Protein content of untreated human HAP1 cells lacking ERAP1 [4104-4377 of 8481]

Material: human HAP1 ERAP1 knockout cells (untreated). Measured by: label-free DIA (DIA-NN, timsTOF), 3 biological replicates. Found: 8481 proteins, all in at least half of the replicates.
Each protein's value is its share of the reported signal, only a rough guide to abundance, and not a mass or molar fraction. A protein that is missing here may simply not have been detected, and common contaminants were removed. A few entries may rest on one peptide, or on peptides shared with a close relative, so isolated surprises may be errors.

DLGAP4 [Q9Y2H0] [43 ppm]
CAMK2G [Q13555] [43 ppm]
KLHDC4 [Q8TBB5] [43 ppm]
FBXO30 [Q8TB52] [43 ppm]
PDIA5 [Q14554] [43 ppm]
SRFBP1 [Q8NEF9] [43 ppm]
HS2ST1 [Q7LGA3] [43 ppm]
NUDT19 [A8MXV4] [43 ppm]
PKN3 [Q6P5Z2] [43 ppm]
SLU7 [O95391] [43 ppm]
GOLGA4 [Q13439] [43 ppm]
CIZ1 [Q9ULV3] [43 ppm]
OS9 [Q13438] [43 ppm]
LIMS1 [P48059] [43 ppm]
GSN [P06396] [43 ppm]
TRIM32 [Q13049] [43 ppm]
MPST [P25325] [43 ppm]
TRAPPC12 [Q8WVT3] [43 ppm]
RRP7A [Q9Y3A4] [43 ppm]
LRSAM1 [Q6UWE0] [43 ppm]
PANK2 [Q9BZ23] [43 ppm]
DENND10 [Q8TCE6] [43 ppm]
UNC119 [Q13432] [43 ppm]
MRPL10 [Q7Z7H8] [43 ppm]
DCP1A [Q9NPI6] [43 ppm]
POLR3C [Q9BUI4] [43 ppm]
VTI1B [Q9UEU0] [43 ppm]
PAGR1 [Q9BTK6] [43 ppm]
GBA1 [P04062] [43 ppm]
FBXO6 [Q9NRD1] [43 ppm]
TRAFD1 [O14545] [43 ppm]
VPS35L [Q7Z3J2] [43 ppm]
AGAP1 [Q9UPQ3] [43 ppm]
SIL1 [Q9H173] [43 ppm]
EXOC6 [Q8TAG9] [43 ppm]
TRIOBP [Q9H2D6] [43 ppm]
MCM3AP [O60318] [43 ppm]
AP4M1 [O00189] [43 ppm]
LUZP1 [Q86V48] [43 ppm]
SYNJ1 [O43426] [43 ppm]
GLB1L2 [Q8IW92] [43 ppm]
BAP1 [Q92560] [43 ppm]
PIH1D1 [Q9NWS0] [43 ppm]
STX5 [Q13190] [43 ppm]
TRAPPC11 [Q7Z392] [43 ppm]
RAB38 [P57729] [43 ppm]
HSPA13 [P48723] [43 ppm]
Q6ZSR9, Uncharacterized protein FLJ45252 [43 ppm]
INPP4A [Q96PE3] [43 ppm]
GRB10 [Q13322] [43 ppm]
PNPO [Q9NVS9] [43 ppm]
RNF213 [Q63HN8] [43 ppm]
LRRC20 [Q8TCA0] [43 ppm]
RAF1 [P04049] [43 ppm]
NT5DC3 [Q86UY8] [43 ppm]
TRIM26 [Q12899] [43 ppm]
MRPL4 [Q9BYD3] [43 ppm]
POLR3B [Q9NW08] [43 ppm]
PINX1 [Q96BK5] [43 ppm]
PHRF1 [Q9P1Y6] [43 ppm]
TIMM10 [P62072] [43 ppm]
CENPB [P07199] [43 ppm]
BAIAP2L1 [Q9UHR4] [43 ppm]
MARCHF5 [Q9NX47] [43 ppm]
RABEPK [Q7Z6M1] [43 ppm]
DHDDS [Q86SQ9] [43 ppm]
TRAM1 [Q15629] [43 ppm]
TBC1D23 [Q9NUY8] [43 ppm]
SMARCD3 [Q6STE5] [43 ppm]
ZNF185 [O15231] [43 ppm]
AP1S1 [P61966] [43 ppm]
INTS5 [Q6P9B9] [43 ppm]
CDC6 [Q99741] [43 ppm]
GEMIN8 [Q9NWZ8] [43 ppm]
PHF23 [Q9BUL5] [43 ppm]
AVEN [Q9NQS1] [43 ppm]
TRIM11 [Q96F44] [42 ppm]
MIS18A [Q9NYP9] [42 ppm]
CDC25C [P30307] [42 ppm]
RBM27 [Q9P2N5] [42 ppm]
CCDC106 [Q9BWC9] [42 ppm]
RSBN1 [Q5VWQ0] [42 ppm]
CEP192 [Q8TEP8] [42 ppm]
STK38L [Q9Y2H1] [42 ppm]
HNMT [P50135] [42 ppm]
INTS7 [Q9NVH2] [42 ppm]
PSTPIP2 [Q9H939] [42 ppm]
FAM114A2 [Q9NRY5] [42 ppm]
RRP8 [O43159] [42 ppm]
TCF20 [Q9UGU0] [42 ppm]
TNFRSF10A [O00220] [42 ppm]
YRDC [Q86U90] [42 ppm]
WASH6P [Q9NQA3] [42 ppm]
ATP6V0D1 [P61421] [42 ppm]
ARMC6 [Q6NXE6] [42 ppm]
CRYM [Q14894] [42 ppm]
MME [P08473] [42 ppm]
RP9 [Q8TA86] [42 ppm]
REXO2 [Q9Y3B8] [42 ppm]
HOXB4 [P17483] [42 ppm]
CAND2 [O75155] [42 ppm]
CPNE2 [Q96FN4] [42 ppm]
FAM234A [Q9H0X4] [42 ppm]
OR4K3 [Q96R72] [42 ppm, detected in 2 of 3]
MAPRE2 [Q15555] [42 ppm]
PEX3 [P56589] [42 ppm]
BRCC3 [P46736] [42 ppm]
DDI1 [Q8WTU0] [42 ppm]
RARS2 [Q5T160] [42 ppm]
OSBPL3 [Q9H4L5] [42 ppm]
TANC1 [Q9C0D5] [42 ppm]
PARG [Q86W56] [42 ppm]
RB1CC1 [Q8TDY2] [42 ppm]
HRAS [P01112] [42 ppm]
STAT2 [P52630] [42 ppm]
ARHGAP18 [Q8N392] [42 ppm]
CANT1 [Q8WVQ1] [42 ppm]
RGS10 [O43665] [42 ppm]
RPS6KB2 [Q9UBS0] [42 ppm]
PPIC [P45877] [42 ppm]
LATS1 [O95835] [42 ppm]
LYRM4 [Q9HD34] [42 ppm]
PDCD7 [Q8N8D1] [42 ppm]
NADK [O95544] [42 ppm]
RAD51 [Q06609] [42 ppm]
C11orf98 [E9PRG8] [42 ppm]
RAD51C [O43502] [42 ppm]
MBTD1 [Q05BQ5] [42 ppm]
RNF113A [O15541] [42 ppm]
CKAP2 [Q8WWK9] [42 ppm]
PRKAA2 [P54646] [42 ppm]
MACF1 [Q9UPN3] [42 ppm]
WIPF2 [Q8TF74] [42 ppm]
QRSL1 [Q9H0R6] [42 ppm]
COQ8B [Q96D53] [42 ppm]
GUK1 [Q16774] [42 ppm]
PVR [P15151] [42 ppm]
DMXL2 [Q8TDJ6] [42 ppm]
MRPS35 [P82673] [42 ppm]
ACADS [P16219] [42 ppm]
ZNF143 [P52747] [41 ppm]
HAPLN3 [Q96S86] [41 ppm]
DAXX [Q9UER7] [41 ppm]
TBC1D13 [Q9NVG8] [41 ppm]
PLCD1 [P51178] [41 ppm]
ZZEF1 [O43149] [41 ppm]
ZNF292 [O60281] [41 ppm]
PUDP [Q08623] [41 ppm]
XRCC3 [O43542] [41 ppm]
OSBPL11 [Q9BXB4] [41 ppm]
NEU1 [Q99519] [41 ppm]
AFF4 [Q9UHB7] [41 ppm]
GDAP1 [Q8TB36] [41 ppm]
KIF16B [Q96L93] [41 ppm]
DAB2IP [Q5VWQ8] [41 ppm]
PITPNA [Q00169] [41 ppm]
ARMCX5 [Q6P1M9] [41 ppm]
GFM2 [Q969S9] [41 ppm]
USP4 [Q13107] [41 ppm]
DPCD [Q9BVM2] [41 ppm]
CHMP4A [Q9BY43] [41 ppm]
TMEM230 [Q96A57] [41 ppm]
MOCS2 [O96033] [41 ppm]
RAB12 [Q6IQ22] [41 ppm]
VPS26B [Q4G0F5] [41 ppm]
CARMIL1 [Q5VZK9] [41 ppm]
COG6 [Q9Y2V7] [41 ppm]
FHOD1 [Q9Y613] [41 ppm]
ERGIC3 [Q9Y282] [41 ppm]
SREK1 [Q8WXA9] [41 ppm]
PPP2R2D [Q66LE6] [41 ppm]
BCHE [P06276] [41 ppm]
RAI1 [Q7Z5J4] [41 ppm]
ELL [P55199] [41 ppm]
UBE2J1 [Q9Y385] [41 ppm]
MASTL [Q96GX5] [41 ppm]
NUF2 [Q9BZD4] [41 ppm]
FAM120B [Q96EK7] [41 ppm]
CABIN1 [Q9Y6J0] [41 ppm]
SLC7A3 [Q8WY07] [41 ppm]
PHC3 [Q8NDX5] [41 ppm]
ALCAM [Q13740] [41 ppm]
DROSHA [Q9NRR4] [41 ppm]
METTL1 [Q9UBP6] [41 ppm]
GINS1 [Q14691] [41 ppm]
PANK3 [Q9H999] [41 ppm]
PIP4K2B [P78356] [41 ppm]
CHCHD4 [Q8N4Q1] [41 ppm]
SZT2 [Q5T011] [41 ppm]
CEP131 [Q9UPN4] [41 ppm]
SNF8 [Q96H20] [41 ppm]
RBBP6 [Q7Z6E9] [41 ppm]
AP3S2 [P59780] [41 ppm]
HAUS1 [Q96CS2] [41 ppm]
BCL2L1 [Q07817] [41 ppm]
TUT1 [Q9H6E5] [41 ppm]
ABT1 [Q9ULW3] [41 ppm]
SUN1 [O94901] [41 ppm]
SYNGR3 [O43761] [41 ppm]
URI1 [O94763] [41 ppm]
LIN7C [Q9NUP9] [41 ppm]
CENPX [A8MT69] [41 ppm]
PCBD2 [Q9H0N5] [41 ppm]
ZCCHC3 [Q9NUD5] [41 ppm]
CYB5R1 [Q9UHQ9] [41 ppm]
ARMC9 [Q7Z3E5] [41 ppm]
KIF5C [O60282] [41 ppm]
ZCRB1 [Q8TBF4] [41 ppm]
DSCC1 [Q9BVC3] [41 ppm]
ZNF609 [O15014] [41 ppm]
EML2 [O95834] [41 ppm]
ZNF618 [Q5T7W0] [41 ppm]
VPS52 [Q8N1B4] [41 ppm]
UBR2 [Q8IWV8] [41 ppm]
RELCH [Q9P260] [41 ppm]
ARHGAP5 [Q13017] [41 ppm]
RFK [Q969G6] [41 ppm]
KDM5C [P41229] [41 ppm]
THAP4 [Q8WY91] [40 ppm]
ASB6 [Q9NWX5] [40 ppm]
L3MBTL3 [Q96JM7] [40 ppm]
COQ8A [Q8NI60] [40 ppm]
POLK [Q9UBT6] [40 ppm]
NDUFB4 [O95168] [40 ppm]
TSR3 [Q9UJK0] [40 ppm]
UFSP2 [Q9NUQ7] [40 ppm]
NHEJ1 [Q9H9Q4] [40 ppm]
GNPAT [O15228] [40 ppm]
DFFB [O76075] [40 ppm]
NIT1 [Q86X76] [40 ppm]
CD70 [P32970] [40 ppm]
FASTKD3 [Q14CZ7] [40 ppm]
BROX [Q5VW32] [40 ppm]
WNK2 [Q9Y3S1] [40 ppm]
ALG9 [Q9H6U8] [40 ppm]
CADM4 [Q8NFZ8] [40 ppm]
SS18 [Q15532] [40 ppm]
MIER1 [Q8N108] [40 ppm]
TBC1D10A [Q9BXI6] [40 ppm]
ADA [P00813] [40 ppm]
RPS6KA5 [O75582] [40 ppm]
PYCR3 [Q53H96] [40 ppm]
NUP42 [O15504] [40 ppm]
EOGT [Q5NDL2] [40 ppm]
CEMIP2 [Q9UHN6] [40 ppm]
MYOG [P15173] [40 ppm, detected in 2 of 3]
WDR41 [Q9HAD4] [40 ppm]
CDKN3 [Q16667] [40 ppm]
GNPDA2 [Q8TDQ7] [40 ppm]
LAMB1 [P07942] [40 ppm]
TANC2 [Q9HCD6] [40 ppm]
PTER [Q96BW5] [40 ppm]
ISCU [Q9H1K1] [40 ppm]
TDRKH [Q9Y2W6] [40 ppm]
DYNC2I2 [Q96EX3] [40 ppm]
UNG [P13051] [40 ppm]
ARHGEF18 [Q6ZSZ5] [40 ppm]
FSTL1 [Q12841] [40 ppm]
WDR55 [Q9H6Y2] [40 ppm]
DOCK9 [Q9BZ29] [40 ppm]
UVRAG [Q9P2Y5] [40 ppm]
IFT22 [Q9H7X7] [40 ppm]
KNL1 [Q8NG31] [40 ppm]
GAN [Q9H2C0] [40 ppm]
NSMCE2 [Q96MF7] [40 ppm]
GLT8D1 [Q68CQ7] [40 ppm]
FNBP1 [Q96RU3] [40 ppm]
FGF2 [P09038] [40 ppm]
UHRF2 [Q96PU4] [40 ppm]
MYO5B [Q9ULV0] [40 ppm]
EMC9 [Q9Y3B6] [40 ppm]
WDR91 [A4D1P6] [40 ppm]
MAP7D3 [Q8IWC1] [40 ppm]
CYP2S1 [Q96SQ9] [40 ppm]